**Proteome changes in human A549 cells 18 hours after influenza A (H1N1 PR8) infection (rows 1–221 of 664)**

A549 human lung adenocarcinoma cells were infected with influenza A/Puerto Rico/8/1934 (H1N1) at high multiplicity, and whole-cell lysates taken 18 hours later were compared with mock-infected cells handled identically. Influenza triggers a type I interferon response through the RNA sensors RIG-I and MDA5, which induces hundreds of antiviral interferon-stimulated genes. The virus also suppresses host gene expression, for example through NS1 and the PA-X endonuclease.

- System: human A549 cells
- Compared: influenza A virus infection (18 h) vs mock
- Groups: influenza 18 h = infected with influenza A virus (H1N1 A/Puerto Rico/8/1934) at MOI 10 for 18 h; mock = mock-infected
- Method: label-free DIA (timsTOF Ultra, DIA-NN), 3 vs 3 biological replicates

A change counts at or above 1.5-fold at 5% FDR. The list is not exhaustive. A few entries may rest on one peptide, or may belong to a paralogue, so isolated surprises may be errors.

Of 8975 proteins tested, 241 were higher and 423 lower in “influenza 18 h” than in “mock”.

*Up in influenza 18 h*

| gene name | protein id | description | organism | factor | replicates agreeing |
| --- | --- | --- | --- | --- | --- |
| RSAD2 | Q8WXG1 | S-adenosylmethionine-dependent nucleotide dehydratase RSAD2 | Homo sapiens | 41× | 3/3 |
| M | P03485 | Matrix protein 1 | Influenza A virus | 41× | 3/3 |
| PB1 | P03431 | RNA-directed RNA polymerase catalytic subunit | Influenza A virus | 33× | 3/3 |
| PB2 | P03428 | Polymerase basic protein 2 | Influenza A virus | 28× | 3/3 |
| IFIT3 | O14879 | Interferon-induced protein with tetratricopeptide repeats 3 | Homo sapiens | 23× | 3/3 |
| IFIT2 | P09913 | Interferon-induced protein with tetratricopeptide repeats 2 | Homo sapiens | 22× | 3/3 |
| PA | P03433 | Polymerase acidic protein | Influenza A virus | 19× | 3/3 |
| NS | P03496 | Non-structural protein 1 | Influenza A virus | 17× | 3/3 |
| IFIT1 | P09914 | Antiviral innate immune response effector IFIT1 | Homo sapiens | 16× | 3/3 |
| NP | P03466 | Nucleoprotein | Influenza A virus | 14× | 3/3 |
| MX1 | P20591 | Interferon-induced GTP-binding protein Mx1 | Homo sapiens | 14× | 3/3 |
| ISG20 | Q96AZ6 | Interferon-stimulated gene 20 kDa protein | Homo sapiens | 13× | 3/3 |
| OASL | Q15646 | 2'-5'-oligoadenylate synthase-like protein | Homo sapiens | 12× | 3/3 |
| ICAM1 | P05362 | Intercellular adhesion molecule 1 | Homo sapiens | 12× | 3/3 |
| ISG15 | P05161 | Ubiquitin-like protein ISG15 | Homo sapiens | 11× | 3/3 |
| HA | P03452 | Hemagglutinin | Influenza A virus | 9.1× | 3/3 |
| IRF7 | Q92985 | Interferon regulatory factor 7 | Homo sapiens | 7.2× | 3/3 |
| RIGI | O95786 | Antiviral innate immune response receptor RIG-I | Homo sapiens | 6.2× | 3/3 |
| C4A | P0C0L4 | Complement C4-A | Homo sapiens | 5.8× | 3/3 |
| HERC6 | Q8IVU3 | Probable E3 ubiquitin-protein ligase HERC6 | Homo sapiens | 5.8× | 3/3 |
| CMPK2 | Q5EBM0 | UMP-CMP kinase 2, mitochondrial | Homo sapiens | 5.5× | 3/3 |
| GBP1 | P32455 | Guanylate-binding protein 1 | Homo sapiens | 5.4× | 3/3 |
| HELZ2 | Q9BYK8 | 3'-5' exoribonuclease HELZ2 | Homo sapiens | 5.2× | 3/3 |
| IFIH1 | Q9BYX4 | Interferon-induced helicase C domain-containing protein 1 | Homo sapiens | 5.1× | 3/3 |
| OAS1 | P00973 | 2'-5'-oligoadenylate synthase 1 | Homo sapiens | 5.1× | 3/3 |
| LGALS9 | O00182 | Galectin-9 | Homo sapiens | 5.1× | 3/3 |
| SERPINA3 | P01011 | Alpha-1-antichymotrypsin | Homo sapiens | 5× | 3/3 |
| GBP4 | Q96PP9 | Guanylate-binding protein 4 | Homo sapiens | 4.9× | 3/3 |
| NT5C3A | Q9H0P0 | Cytosolic 5'-nucleotidase 3A | Homo sapiens | 4.5× | 3/3 |
| HERC5 | Q9UII4 | E3 ISG15--protein ligase HERC5 | Homo sapiens | 4.2× | 3/3 |
| TRIM22 | Q8IYM9 | E3 ubiquitin-protein ligase TRIM22 | Homo sapiens | 3.8× | 3/3 |
| IFI44 | Q8TCB0 | Interferon-induced protein 44 | Homo sapiens | 3.8× | 3/3 |
| HMGCR | P04035 | 3-hydroxy-3-methylglutaryl-coenzyme A reductase | Homo sapiens | 3.6× | 3/3 |
| ETFBKMT | Q8IXQ9 | Electron transfer flavoprotein beta subunit lysine methyltransferase | Homo sapiens | 3.5× | 2/2 |
| PARP10 | Q53GL7 | Protein mono-ADP-ribosyltransferase PARP10 | Homo sapiens | 3.4× | 3/3 |
| IRF9 | Q00978 | Interferon regulatory factor 9 | Homo sapiens | 3.3× | 3/3 |
| NMES1 | Q9C002 | Normal mucosa of esophagus-specific gene 1 protein | Homo sapiens | 3.2× | 3/3 |
| DTX3L | Q8TDB6 | E3 ubiquitin-protein ligase DTX3L | Homo sapiens | 3.1× | 3/3 |
| HLA-C | P10321 | HLA class I histocompatibility antigen, C alpha chain | Homo sapiens | 3.1× | 3/3 |
| ACY3 | Q96HD9 | N-acyl-aromatic-L-amino acid amidohydrolase (carboxylate-forming) | Homo sapiens | 3× | 3/3 |
| SESN2 | P58004 | Sestrin-2 | Homo sapiens | 3× | 3/3 |
| TYMP | P19971 | Thymidine phosphorylase | Homo sapiens | 2.9× | 3/3 |
| TRIM21 | P19474 | E3 ubiquitin-protein ligase TRIM21 | Homo sapiens | 2.9× | 3/3 |
| STAT5A | P42229 | Signal transducer and activator of transcription 5A | Homo sapiens | 2.8× | 3/3 |
| SAMD9 | Q5K651 | Sterile alpha motif domain-containing protein 9 | Homo sapiens | 2.8× | 3/3 |
| WARS1 | P23381 | Tryptophan--tRNA ligase, cytoplasmic | Homo sapiens | 2.8× | 3/3 |
| ZBTB24 | O43167 | Zinc finger and BTB domain-containing protein 24 | Homo sapiens | 2.7× | 3/3 |
| NOCT | Q9UK39 | Nocturnin | Homo sapiens | 2.7× | 3/3 |
| LCN2 | P80188 | Neutrophil gelatinase-associated lipocalin | Homo sapiens | 2.7× | 3/3 |
| B2M | P61769 | Beta-2-microglobulin | Homo sapiens | 2.7× | 3/3 |
| PHLDA2 | Q53GA4 | Pleckstrin homology-like domain family A member 2 | Homo sapiens | 2.7× | 3/3 |
| TNFSF10 | P50591 | Tumor necrosis factor ligand superfamily member 10 | Homo sapiens | 2.7× | 3/3 |
| RGS10 | O43665 | Regulator of G-protein signaling 10 | Homo sapiens | 2.6× | 3/3 |
| SOD2 | P04179 | Superoxide dismutase [Mn], mitochondrial | Homo sapiens | 2.6× | 3/3 |
| CASP1 | P29466 | Caspase-1 | Homo sapiens | 2.6× | 3/3 |
| SP110 | Q9HB58 | Sp110 nuclear body protein | Homo sapiens | 2.6× | 3/3 |
| TRAF4 | Q9BUZ4 | TNF receptor-associated factor 4 | Homo sapiens | 2.6× | 3/3 |
| APOL2 | Q9BQE5 | Apolipoprotein L2 | Homo sapiens | 2.5× | 3/3 |
| SHFL | Q9NUL5 | Shiftless antiviral inhibitor of ribosomal frameshifting protein | Homo sapiens | 2.5× | 3/3 |
| SAMHD1 | Q9Y3Z3 | Deoxynucleoside triphosphate triphosphohydrolase SAMHD1 | Homo sapiens | 2.5× | 3/3 |
| IFI16 | Q16666 | Gamma-interferon-inducible protein 16 | Homo sapiens | 2.5× | 3/3 |
| TRANK1 | O15050 | TPR and ankyrin repeat-containing protein 1 | Homo sapiens | 2.4× | 3/3 |
| UGCG | Q16739 | Ceramide glucosyltransferase | Homo sapiens | 2.4× | 3/3 |
| TAP1 | Q03518 | Antigen peptide transporter 1 | Homo sapiens | 2.4× | 3/3 |
| SLFN5 | Q08AF3 | Schlafen family member 5 | Homo sapiens | 2.3× | 3/3 |
| PARP9 | Q8IXQ6 | Protein mono-ADP-ribosyltransferase PARP9 | Homo sapiens | 2.3× | 3/3 |
| MMP7 | P09237 | Matrilysin | Homo sapiens | 2.3× | 3/3 |
| CTSL | P07711 | Procathepsin L | Homo sapiens | 2.3× | 3/3 |
| CXCL5 | P42830 | C-X-C motif chemokine 5 | Homo sapiens | 2.3× | 3/3 |
| MYADM | Q96S97 | Myeloid-associated differentiation marker | Homo sapiens | 2.3× | 3/3 |
| ARR3 | P36575 | Arrestin-C | Homo sapiens | 2.3× | 3/3 |
| PCF11 | O94913 | Pre-mRNA cleavage complex 2 protein Pcf11 | Homo sapiens | 2.3× | 3/3 |
| TDG | Q13569 | G/T mismatch-specific thymine DNA glycosylase | Homo sapiens | 2.2× | 3/3 |
| CLDN1 | O95832 | Claudin-1 | Homo sapiens | 2.2× | 3/3 |

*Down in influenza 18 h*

| gene | accession | protein name | factor | replicates agreeing |
| --- | --- | --- | --- | --- |
| CD99 | P14209 | CD99 antigen | 8.9× | 2/2 |
| YBX1 | P67809 | Y-box-binding protein 1 | 6.9× | 3/3 |
| SCD | O00767 | Stearoyl-CoA desaturase | 6.5× | 3/3 |
| CHLSN | Q9BRJ6 | Protein cholesin | 5.6× | 3/3 |
| SLC16A2 | P36021 | Monocarboxylate transporter 8 | 5.3× | 3/3 |
| MAF1 | Q9H063 | Repressor of RNA polymerase III transcription MAF1 homolog | 5.2× | 3/3 |
| RPL26L1 | Q9UNX3 | Ribosomal protein uL24-like | 4.9× | 3/3 |
| ZNF428 | Q96B54 | Zinc finger protein 428 | 4.5× | 2/2 |
| LAMA5 | O15230 | Laminin subunit alpha-5 | 4.5× | 3/3 |
| CD81 | P60033 | CD81 antigen | 4.4× | 3/3 |
| HMGA2 | P52926 | High mobility group protein HMGI-C | 4× | 3/3 |
| NR4A1 | P22736 | Nuclear receptor subfamily 4immunitygroup A member 1 | 4× | 3/3 |
| CD99L2 | Q8TCZ2 | CD99 antigen-like protein 2 | 4× | 3/3 |
| RPL36AL | Q969Q0 | Ribosomal protein eL42-like | 4× | 2/2 |
| NAGPA | Q9UK23 | N-acetylglucosamine-1-phosphodiester alpha-N-acetylglucosaminidase | 3.8× | 2/2 |
| CDCA7L | Q96GN5 | Cell division cycle-associated 7-like protein | 3.6× | 2/2 |
| LAMB2 | P55268 | Laminin subunit beta-2 | 3.6× | 2/2 |
| AGA | P20933 | N(4)-(beta-N-acetylglucosaminyl)-L-asparaginase | 3.6× | 3/3 |
| NRCAM | Q92823 | Neuronal cell adhesion molecule | 3.6× | 3/3 |
| DCBLD2 | Q96PD2 | Discoidin, CUB and LCCL domain-containing protein 2 | 3.3× | 3/3 |
| PTMA | P06454 | Prothymosin alpha | 3.3× | 3/3 |
| AXL | P30530 | Tyrosine-protein kinase receptor UFO | 3.2× | 3/3 |
| GTF2F1 | P35269 | General transcription factor IIF subunit 1 | 3.2× | 3/3 |
| TMA7 | Q9Y2S6 | Translation machinery-associated protein 7 | 3.1× | 3/3 |
| CDCA3 | Q99618 | Cell division cycle-associated protein 3 | 3× | 3/3 |
| SORL1 | Q92673 | Sortilin-related receptor | 3× | 2/2 |
| PTPRF | P10586 | Receptor-type tyrosine-protein phosphatase F | 3× | 3/3 |
| CTNNA2 | P26232 | Catenin alpha-2 | 3× | 3/3 |
| TGFB2 | P61812 | Transforming growth factor beta-2 proprotein | 3× | 3/3 |
| FN1 | P02751 | Fibronectin | 3× | 3/3 |
| MLPH | Q9BV36 | Melanophilin | 2.9× | 3/3 |
| LIN37 | Q96GY3 | Protein lin-37 homolog | 2.9× | 3/3 |
| COPS7B | Q9H9Q2 | COP9 signalosome complex subunit 7b | 2.9× | 3/3 |
| LGMN | Q99538 | Legumain | 2.9× | 3/3 |
| PLSCR3 | Q9NRY6 | Phospholipid scramblase 3 | 2.9× | 3/3 |
| TGFBR2 | P37173 | TGF-beta receptor type-2 | 2.8× | 3/3 |
| NUDT3 | O95989 | Diphosphoinositol polyphosphate phosphohydrolase 1 | 2.8× | 3/3 |
| KLF13 | Q9Y2Y9 | Krueppel-like factor 13 | 2.7× | 3/3 |
| TYMS | P04818 | Thymidylate synthase | 2.7× | 3/3 |
| PXDN | Q92626 | Peroxidasin homolog | 2.7× | 3/3 |
| MARCKS | P29966 | Myristoylated alanine-rich C-kinase substrate | 2.7× | 3/3 |
| HSPG2 | P98160 | Basement membrane-specific heparan sulfate proteoglycan core protein | 2.6× | 2/2 |
| ZNF568 | Q3ZCX4 | Zinc finger protein 568 | 2.6× | 2/2 |
| CCN2 | P29279 | CCN family member 2 | 2.6× | 3/3 |
| STK17A | Q9UEE5 | Serine/threonine-protein kinase 17A | 2.6× | 2/2 |
| IRS1 | P35568 | Insulin receptor substrate 1 | 2.6× | 3/3 |
| OIP5 | O43482 | Protein Mis18-beta | 2.6× | 2/2 |
| CSTPP1 | Q9H6J7 | Centriolar satellite-associated tubulin polyglutamylase complex regulator 1 | 2.5× | 2/2 |
| ITM2C | Q9NQX7 | Integral membrane protein 2C | 2.5× | 3/3 |
| SMOC1 | Q9H4F8 | SPARC-related modular calcium-binding protein 1 | 2.5× | 2/2 |
| SIX5 | Q8N196 | Homeobox protein SIX5 | 2.5× | 3/3 |
| TTC9 | Q92623 | Tetratricopeptide repeat protein 9A | 2.5× | 3/3 |
| THBS1 | P07996 | Thrombospondin-1 | 2.5× | 3/3 |
| APLP2 | Q06481 | Amyloid beta precursor like protein 2 | 2.5× | 3/3 |
| GPC1 | P35052 | Glypican-1 | 2.4× | 3/3 |
| PTPRS | Q13332 | Receptor-type tyrosine-protein phosphatase S | 2.4× | 3/3 |
| MYO10 | Q9HD67 | Unconventional myosin-X | 2.4× | 3/3 |
| CNTNAP3 | Q9BZ76 | Contactin-associated protein-like 3 | 2.4× | 3/3 |
| OTUD5 | Q96G74 | OTU domain-containing protein 5 | 2.4× | 3/3 |
| ZWINT | O95229 | Outer kinetochore KNL1 complex subunit ZWINT | 2.4× | 3/3 |
| AP1S1 | P61966 | AP-1 complex subunit sigma-1A | 2.4× | 3/3 |
| LMBR1 | Q8WVP7 | Limb region 1 protein homolog | 2.4× | 2/2 |
| TTC31 | Q49AM3 | Tetratricopeptide repeat protein 31 | 2.3× | 2/2 |
| IGFBP4 | P22692 | Insulin-like growth factor-binding protein 4 | 2.3× | 3/3 |
| ALDOC | P09972 | Fructose-bisphosphate aldolase C | 2.3× | 3/3 |
| CARMIL2 | Q6F5E8 | Capping protein, Arp2/3 and myosin-I linker protein 2 | 2.3× | 3/3 |
| APP | P05067 | Amyloid-beta precursor protein | 2.3× | 3/3 |
| COL2A1 | P02458 | Collagen alpha-1(II) chain | 2.3× | 2/2 |
| SMYD5 | Q6GMV2 | Protein-lysine N-trimethyltransferase SMYD5 | 2.3× | 3/3 |
| ITGB4 | P16144 | Integrin beta-4 | 2.3× | 3/3 |
| COL18A1 | P39060 | Collagen alpha-1(XVIII) chain | 2.2× | 3/3 |
| STX7 | O15400 | Syntaxin-7 | 2.2× | 3/3 |
| ADGRG6 | Q86SQ4 | Adhesion G-protein coupled receptor G6 | 2.2× | 3/3 |

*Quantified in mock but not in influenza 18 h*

| symbol | accession | protein | replicates detected |
| --- | --- | --- | --- |
| TRIM6 | Q9C030 | Tripartite motif-containing protein 6 | 3/3 |
| SLC66A2 | Q8N2U9 | Solute carrier family 66 member 2 | 3/3 |
| GAL3ST1 | Q99999 | Galactosylceramide sulfotransferase | 3/3 |
| PCDH9 | Q9HC56 | Protocadherin-9 | 3/3 |
| OLFML2A | Q68BL7 | Olfactomedin-like protein 2A | 3/3 |
| RGL1 | Q9NZL6 | Ral guanine nucleotide dissociation stimulator-like 1 | 3/3 |
| SLC22A17 | Q8WUG5 | Solute carrier family 22 member 17 | 3/3 |
| MYL9 | P24844 | Myosin regulatory light polypeptide 9 | 3/3 |
| KMT5C | Q86Y97 | Histone-lysine N-methyltransferase KMT5C | 3/3 |
| LSM11 | P83369 | U7 snRNA-associated Sm-like protein LSm11 | 3/3 |
| NFE2L2 | Q16236 | Nuclear factor erythroid 2-related factor 2 | 3/3 |
| LRP4 | O75096 | Low-density lipoprotein receptor-related protein 4 | 3/3 |
| ACD | Q96AP0 | Adrenocortical dysplasia protein homolog | 3/3 |
| DEPTOR | Q8TB45 | DEP domain-containing mTOR-interacting protein | 3/3 |
| HHIPL2 | Q6UWX4 | HHIP-like protein 2 | 3/3 |
| ATF6 | P18850 | Cyclic AMP-dependent transcription factor ATF-6 alpha | 3/3 |
| SPTB | P11277 | Spectrin beta chain, erythrocytic | 3/3 |
| STRADA | Q7RTN6 | STE20-related kinase adapter protein alpha | 3/3 |
| HDAC11 | Q96DB2 | Histone deacetylase 11 | 3/3 |
| CDCA4 | Q9BXL8 | Cell division cycle-associated protein 4 | 3/3 |
| GPRIN1 | Q7Z2K8 | G protein-regulated inducer of neurite outgrowth 1 | 3/3 |
| DNAJC22 | Q8N4W6 | DnaJ homolog subfamily C member 22 | 3/3 |
| NCKAP5 | O14513 | Nck-associated protein 5 | 3/3 |
| TMEM63A | O94886 | Mechanosensitive cation channel TMEM63A | 3/3 |
| ATF6B | Q99941 | Cyclic AMP-dependent transcription factor ATF-6 beta | 3/3 |
| B3GNT3 | Q9Y2A9 | N-acetyllactosaminide beta-1,3-N-acetylglucosaminyltransferase 3 | 3/3 |
| AFF1 | P51825 | AF4/FMR2 family member 1 | 3/3 |
| PNMA8A | Q86V59 | Paraneoplastic antigen-like protein 8A | 3/3 |
| RHOBTB3 | O94955 | Rho-related BTB domain-containing protein 3 | 3/3 |
| FAM241A | Q8N8J7 | Uncharacterized protein FAM241A | 3/3 |
| MARCHF7 | Q9H992 | E3 ubiquitin-protein ligase MARCHF7 | 3/3 |
| FOSB | P53539 | Protein FosB | 3/3 |
| CYRIA | Q9H0Q0 | CYFIP-related Rac1 interactor A | 3/3 |
| SULF2 | Q8IWU5 | Extracellular sulfatase Sulf-2 | 3/3 |
| ZNF552 | Q9H707 | Zinc finger protein 552 | 3/3 |
| RAD51AP1 | Q96B01 | RAD51-associated protein 1 | 3/3 |
| SCARA5 | Q6ZMJ2 | Scavenger receptor class A member 5 | 3/3 |
| EPHA7 | Q15375 | Ephrin type-A receptor 7 | 3/3 |
| PJA1 | Q8NG27 | E3 ubiquitin-protein ligase Praja-1 | 3/3 |
| TMEM92 | Q6UXU6 | Transmembrane protein 92 | 3/3 |
| EGR1 | P18146 | Early growth response protein 1 | 3/3 |
| FSIP1 | Q8NA03 | Fibrous sheath-interacting protein 1 | 3/3 |
| NID2 | Q14112 | Nidogen-2 | 3/3 |
| TMEM156 | Q8N614 | Transmembrane protein 156 | 3/3 |
| AKNA | Q7Z591 | Microtubule organization protein AKNA | 3/3 |
| RMND5B | Q96G75 | E3 ubiquitin-protein transferase RMND5B | 3/3 |
| CNTNAP3B | Q96NU0 | Contactin-associated protein-like 3B | 3/3 |
| TCIM | Q9NR00 | Transcriptional and immune response regulator | 3/3 |
| FAHD2B | Q6P2I3 | Oxaloacetate tautomerase FAHD2B, mitochondrial | 3/3 |
| SLITRK6 | Q9H5Y7 | SLIT and NTRK-like protein 6 | 3/3 |
| RAD52 | P43351 | DNA repair protein RAD52 homolog | 3/3 |
| PTPRU | Q92729 | Receptor-type tyrosine-protein phosphatase U | 3/3 |
| UPK1B | O75841 | Uroplakin-1b | 3/3 |
| TMEM106C | Q9BVX2 | Transmembrane protein 106C | 3/3 |
| HAPSTR1 | Q14CZ0 | HUWE1-associated protein modifying stress responses 1 | 3/3 |
| CDCA7 | Q9BWT1 | Cell division cycle-associated protein 7 | 3/3 |
| ZNF274 | Q96GC6 | Neurotrophin receptor-interacting factor homolog | 3/3 |
| MINDY4 | Q4G0A6 | Probable ubiquitin carboxyl-terminal hydrolase MINDY-4 | 3/3 |
| SGCE | O43556 | Epsilon-sarcoglycan | 3/3 |
| MYZAP | P0CAP1 | Myocardial zonula adherens protein | 3/3 |
| SEMA3B | Q13214 | Semaphorin-3B | 3/3 |
| LGR6 | Q9HBX8 | Leucine-rich repeat-containing G-protein coupled receptor 6 | 3/3 |
| ALKBH7 | Q9BT30 | Alpha-ketoglutarate-dependent dioxygenase alkB homolog 7, mitochondrial | 3/3 |
| RAD51D | O75771 | DNA repair protein RAD51 homolog 4 | 3/3 |
| CCDC34 | Q96HJ3 | Coiled-coil domain-containing protein 34 | 3/3 |
| TULP4 | Q9NRJ4 | Tubby-related protein 4 | 3/3 |
| NRSN2 | Q9GZP1 | Neurensin-2 | 3/3 |
| AIG1 | Q9NVV5 | Androgen-induced gene 1 protein | 3/3 |
| NICN1 | Q9BSH3 | Nicolin-1 | 3/3 |
| FBXO36 | Q8NEA4 | F-box only protein 36 | 3/3 |
| C1orf21 | Q9H246 | Uncharacterized protein C1orf21 | 3/3 |
| TNIK | Q9UKE5 | TRAF2 and NCK-interacting protein kinase | 3/3 |
| TNFAIP8L1 | Q8WVP5 | Tumor necrosis factor alpha-induced protein 8-like protein 1 | 3/3 |
| MITF | O75030 | Microphthalmia-associated transcription factor | 3/3 |

Among the increases, viral proteins (polymerase subunits PB1, PB2 and PA, NP, M1, NS1, HA) appear together with a broad interferon-stimulated gene signature: RSAD2 (viperin), IFIT1-3, MX1, ISG15, ISG20, OASL, OAS1, IRF7, RIG-I, MDA5 (IFIH1) and guanylate-binding proteins. Because the mock cells carry essentially no viral protein, the fold values for viral proteins mark their appearance rather than a precise ratio. Among the decreases are membrane and extracellular matrix proteins such as CD99, CD81, laminins and AXL, together with short-lived regulators like HMGA2 and NR4A1, which fits reduced host protein synthesis late in infection.